Title: Candida albicans FOX2 – Bifunctional hydroxyacyl-CoA dehydrogenase/enoyl-CoA hydratase

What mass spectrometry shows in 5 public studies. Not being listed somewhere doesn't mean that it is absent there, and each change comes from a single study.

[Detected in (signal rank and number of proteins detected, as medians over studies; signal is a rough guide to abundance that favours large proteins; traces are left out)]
bone marrow-derived macrophages (Mus musculus with Candida albicans): rank 1100 of 9300 (1 study)
cultured cells: rank 770 of 3600 (3 studies, 360 to 1400)

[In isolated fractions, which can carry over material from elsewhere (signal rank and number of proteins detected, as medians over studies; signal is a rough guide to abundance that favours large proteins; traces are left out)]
cultured cells, mitochondria: rank 24 of 2000 (1 study)

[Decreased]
Lee medium vs YNB minimal medium — Candida albicans SC5314 cells — 1.8-fold (n=4)
Spider medium vs YNB minimal medium — Candida albicans SC5314 cells — 2.2-fold (n=4)